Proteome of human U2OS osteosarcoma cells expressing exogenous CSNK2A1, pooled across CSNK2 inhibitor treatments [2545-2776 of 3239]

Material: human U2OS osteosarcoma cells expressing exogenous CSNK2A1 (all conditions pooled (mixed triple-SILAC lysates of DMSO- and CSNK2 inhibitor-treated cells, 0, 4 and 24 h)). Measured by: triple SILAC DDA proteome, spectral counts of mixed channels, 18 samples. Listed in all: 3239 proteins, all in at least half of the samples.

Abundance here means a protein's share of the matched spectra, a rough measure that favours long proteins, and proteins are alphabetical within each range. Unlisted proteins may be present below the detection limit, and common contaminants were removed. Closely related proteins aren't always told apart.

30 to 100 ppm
BAG5, BAG family molecular chaperone regulator 5
CDK5, Cyclin-dependent kinase 5
CSNK1E, Casein kinase I isoform epsilon
DDX24, ATP-dependent RNA helicase DDX24
DHPS, Deoxyhypusine synthase
DPP7, Dipeptidyl peptidase 2
GCLM, Glutamate--cysteine ligase regulatory subunit
HOOK3, Protein Hook homolog 3
HSPA14, Heat shock 70 kDa protein 14
ISG15, Ubiquitin-like protein ISG15
MLF2, Myeloid leukemia factor 2
MRPL39, Large ribosomal subunit protein mL39
NAF1, H/ACA ribonucleoprotein complex non-core subunit NAF1
NECAP1, Adaptin ear-binding coat-associated protein 1
PDCD4, Programmed cell death protein 4
PIGS, GPI-anchor transamidase component PIGS
PTPN2, Tyrosine-protein phosphatase non-receptor type 2
REPS1, RalBP1-associated Eps domain-containing protein 1
SLC35A4, SLC35A4 upstream open reading frame protein

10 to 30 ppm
AAK1/BMP2K, AP2-associated protein kinase 1
ABAT, 4-aminobutyrate aminotransferase, mitochondrial
ABCA13, ATP-binding cassette sub-family A member 13
ACTBL2, Beta-actin-like protein 2
ADGRE5, Adhesion G protein-coupled receptor E5
AHCTF1, Protein ELYS
ALDH16A1, Aldehyde dehydrogenase family 16 member A1
ANKHD1, Ankyrin repeat and KH domain-containing protein 1
APOBEC3F/APOBEC3G, DNA dC->dU-editing enzyme APOBEC-3F
APPL1, DCC-interacting protein 13-alpha
ARID1A, AT-rich interactive domain-containing protein 1A
ARL6IP4, ADP-ribosylation factor-like protein 6-interacting protein 4
ARMC10, Armadillo repeat-containing protein 10
ARRB2, Beta-arrestin-2
ASAP2/ASAP1, Arf-GAP with SH3 domain, ANK repeat and PH domain-containing protein 2
ASH2L, Set1/Ash2 histone methyltransferase complex subunit ASH2
AVL9, Late secretory pathway protein AVL9 homolog
BABAM2, BRISC and BRCA1-A complex member 2
BAIAP2L1, BAR/IMD domain-containing adapter protein 2-like 1
BRCC3, Lys-63-specific deubiquitinase BRCC36
BRD4, Bromodomain-containing protein 4
BUD31, Protein BUD31 homolog
C12orf57, Protein C10
CBL, E3 ubiquitin-protein ligase CBL
CCNT1, Cyclin-T1
CD276, CD276 antigen
CDV3, Protein CDV3 homolog
CHMP1A, Charged multivesicular body protein 1a
CIT, Citron Rho-interacting kinase
CLPTM1, Putative lipid scramblase CLPTM1
CLTA, Clathrin light chain A
CNPY3, Protein canopy homolog 3
COIL, Coilin
COPS7B, COP9 signalosome complex subunit 7b
COX20, Cytochrome c oxidase assembly protein COX20, mitochondrial
CPA4, Carboxypeptidase A4
CT45A6/CT45A5/CT45A10/…, Cancer/testis antigen family 45 member A6
CTSC, Dipeptidyl peptidase 1
CTSL, Procathepsin L
CYFIP2, Cytoplasmic FMR1-interacting protein 2
DAG1, Dystroglycan 1
DCTD, Deoxycytidylate deaminase
DDX10, Probable ATP-dependent RNA helicase DDX10
DHX16, Pre-mRNA-splicing factor ATP-dependent RNA helicase DHX16
DNAJC11, DnaJ homolog subfamily C member 11
DUS2, tRNA-dihydrouridine(20) synthase [NAD(P)+]-like
EMC2, ER membrane protein complex subunit 2
EXOC1, Exocyst complex component 1
EXOC6B, Exocyst complex component 6B
FAT3, Protocadherin Fat 3
FGF1, Fibroblast growth factor 1
FIBP, Acidic fibroblast growth factor intracellular-binding protein
FNTB, Protein farnesyltransferase subunit beta
FTSJ1, tRNA (cytidine(32)/guanosine(34)-2'-O)-methyltransferase
GATD1, Glutamine amidotransferase-like class 1 domain-containing protein 1
GINS1, DNA replication complex GINS protein PSF1
GIPC1/GIPC3, PDZ domain-containing protein GIPC1
GLMN, Glomulin
GOPC, Golgi-associated PDZ and coiled-coil motif-containing protein
GOSR1, Golgi SNAP receptor complex member 1
GRIPAP1, GRIP1-associated protein 1
GTF2E2, Transcription initiation factor IIE subunit beta
GUF1, Translation factor GUF1, mitochondrial
HARS2, Histidine--tRNA ligase, mitochondrial
HLTF, Helicase-like transcription factor
HMOX1, Heme oxygenase 1
ID1, DNA-binding protein inhibitor ID-1
IFT27, Intraflagellar transport protein 27 homolog
INTS10, Integrator complex subunit 10
ITCH, E3 ubiquitin-protein ligase Itchy homolog
JUND, Transcription factor JunD
KANK2, KN motif and ankyrin repeat domain-containing protein 2
KPNA1, Importin subunit alpha-5
KRI1, Protein KRI1 homolog
L3HYPDH, Trans-3-hydroxy-L-proline dehydratase
LACTB2, Endoribonuclease LACTB2
LARS2, Leucine--tRNA ligase, mitochondrial
LGALS3BP, Galectin-3-binding protein
LIG3, DNA ligase 3
LMAN2L, VIP36-like protein
LRRC1, Leucine-rich repeat-containing protein 1
LRRC57, Leucine-rich repeat-containing protein 57
LSM5, U6 snRNA-associated Sm-like protein LSm5
LSM7, U6 snRNA-associated Sm-like protein LSm7
MAK16, Protein MAK16 homolog
MAP2K4, Dual specificity mitogen-activated protein kinase kinase 4
MDN1, Midasin
MFN2, Mitofusin-2
MICOS13, MICOS complex subunit MIC13
MIEN1, Migration and invasion enhancer 1
MON2, Protein MON2 homolog
MRPL14, Large ribosomal subunit protein uL14m
MRPL2, Large ribosomal subunit protein uL2m
MRPL22, Large ribosomal subunit protein uL22m
MRPL23, Large ribosomal subunit protein uL23m
MRPL49, Large ribosomal subunit protein mL49
MRPS18B, Small ribosomal subunit protein mS40
MRPS30, Large ribosomal subunit protein mL65
MRRF, Ribosome-recycling factor, mitochondrial
MRTFA, Myocardin-related transcription factor A
MVK, Mevalonate kinase
MYEF2, Myelin expression factor 2
NAA35, N-alpha-acetyltransferase 35, NatC auxiliary subunit
NBN, Nibrin
NCK1, SH2/SH3 adapter protein NCK1
NDUFAF3, NADH dehydrogenase [ubiquinone] 1 alpha subcomplex assembly factor 3
NEDD4, E3 ubiquitin-protein ligase NEDD4
NIT1, Deaminated glutathione amidase
NMT2, Glycylpeptide N-tetradecanoyltransferase 2
NOB1, RNA-binding protein NOB1
NOP9, Nucleolar protein 9
NSA2, Ribosome biogenesis protein NSA2 homolog
OGFOD1, Prolyl 3-hydroxylase OGFOD1
ORC3, Origin recognition complex subunit 3
P3H3, Prolyl 3-hydroxylase 3
P4HA2, Prolyl 4-hydroxylase subunit alpha-2
PARP14, Protein mono-ADP-ribosyltransferase PARP14
PBDC1, Protein PBDC1
PDCD10, Programmed cell death protein 10
PEA15, Astrocytic phosphoprotein PEA-15
PI4K2A, Phosphatidylinositol 4-kinase type 2-alpha
PIN4, Peptidyl-prolyl cis-trans isomerase NIMA-interacting 4
PITRM1, Presequence protease, mitochondrial
PLAUR, Urokinase plasminogen activator surface receptor
PLEK2, Pleckstrin-2
POLA1, DNA polymerase alpha catalytic subunit
POLDIP2, Polymerase delta-interacting protein 2
POLRMT, DNA-directed RNA polymerase, mitochondrial
POM121B/POM121C/POM121, Putative nuclear envelope pore membrane protein POM 121B
PPHLN1, Periphilin-1
PPIE, Peptidyl-prolyl cis-trans isomerase E
PPP1CC, Serine/threonine-protein phosphatase PP1-gamma catalytic subunit
PPP1R18, Phostensin
PPP1R8, Nuclear inhibitor of protein phosphatase 1
PPWD1, Peptidylprolyl isomerase domain and WD repeat-containing protein 1
PRCP, Lysosomal Pro-X carboxypeptidase
PREB, Guanine nucleotide-exchange factor SEC12
PROCR, Endothelial protein C receptor
PRP4K, Serine/threonine-protein kinase PRP4 homolog
PRRC2A, Protein PRRC2A
PSPH, Phosphoserine phosphatase
RAB12, Ras-related protein Rab-12
RAB5B, Ras-related protein Rab-5B
RAC2, Ras-related C3 botulinum toxin substrate 2
RAP1BL/RAP1B, Ras-related protein Rap-1b-like protein
RBFOX3/RBFOX2/RBFOX1, RNA binding protein fox-1 homolog 3
RBM5, RNA-binding protein 5
RCC1L, RCC1-like G exchanging factor-like protein
RETSAT, All-trans-retinol 13,14-reductase
RNASEH2A, Ribonuclease H2 subunit A
RO60, RNA-binding protein RO60
RPIA, Ribose-5-phosphate isomerase
RPL22L1, Ribosomal protein eL22-like
RRP7A, Ribosomal RNA-processing protein 7 homolog A
SCAF4, SR-related and CTD-associated factor 4
SCYL1, N-terminal kinase-like protein
SCYL2, SCY1-like protein 2
SDAD1, Protein SDA1 homolog
SEC14L2, SEC14-like protein 2
SEC61A1/SEC61A2, Protein transport protein Sec61 subunit alpha isoform 1
SENP3, Sentrin-specific protease 3
SENP8, Sentrin-specific protease 8
SGTB, Small glutamine-rich tetratricopeptide repeat-containing protein beta
SIGMAR1, Sigma non-opioid intracellular receptor 1
SLC27A4, Long-chain fatty acid transport protein 4
SLC35F2, Solute carrier family 35 member F2
SLC6A8, Sodium- and chloride-dependent creatine transporter 1
SMAD4, Mothers against decapentaplegic homolog 4
SMARCA1, SWI/SNF-related matrix-associated actin-dependent regulator of chromatin subfamily A member 1
SMG8, Nonsense-mediated mRNA decay factor SMG8
SMTN, Smoothelin
SNX15, Sorting nexin-15
SPRYD4, SPRY domain-containing protein 4
SPTLC1, Serine palmitoyltransferase 1
SRGAP2/SRGAP2C/SRGAP2B/…, SLIT-ROBO Rho GTPase-activating protein 2
SRPK1, SRSF protein kinase 1
SRPK2/SRPK3, SRSF protein kinase 2
SRXN1, Sulfiredoxin-1
STAMBP, STAM-binding protein
STK4, Serine/threonine-protein kinase 4
STMN1, Stathmin
STUB1, E3 ubiquitin-protein ligase CHIP
STX16, Syntaxin-16
STX8, Syntaxin-8
TAB1, TGF-beta-activated kinase 1 and MAP3K7-binding protein 1
TARS2, Threonine--tRNA ligase, mitochondrial
TBC1D15, TBC1 domain family member 15
TBC1D5, TBC1 domain family member 5
TELO2, Telomere length regulation protein TEL2 homolog
TFCP2, Alpha-globin transcription factor CP2
THNSL1, Threonine synthase-like 1
THOC1, THO complex subunit 1
TMED4, Transmembrane emp24 domain-containing protein 4
TPBG, Trophoblast glycoprotein
TST, Thiosulfate sulfurtransferase
TUT1, Speckle targeted PIP5K1A-regulated poly(A) polymerase
TXLNGY/TXLNG, Putative gamma-taxilin 2
UBE2L6, Ubiquitin/ISG15-conjugating enzyme E2 L6
UBE2R2, Ubiquitin-conjugating enzyme E2 R2
UBE2V2, Ubiquitin-conjugating enzyme E2 variant 2
UBXN7, UBX domain-containing protein 7
UFL1, E3 UFM1-protein ligase 1
USP12/USP46, Ubiquitin carboxyl-terminal hydrolase 12
UTP6, U3 small nucleolar RNA-associated protein 6 homolog
VPS13C, Intermembrane lipid transfer protein VPS13C
VTI1B, Vesicle transport through interaction with t-SNAREs homolog 1B
WASHC2A/WASHC2C, WASH complex subunit 2A
WDR46, WD repeat-containing protein 46
WDR70, WD repeat-containing protein 70
WDR74, WD repeat-containing protein 74
XPNPEP3, Xaa-Pro aminopeptidase 3
YRDC, Threonylcarbamoyl-AMP synthase
ZC3H18, Zinc finger CCCH domain-containing protein 18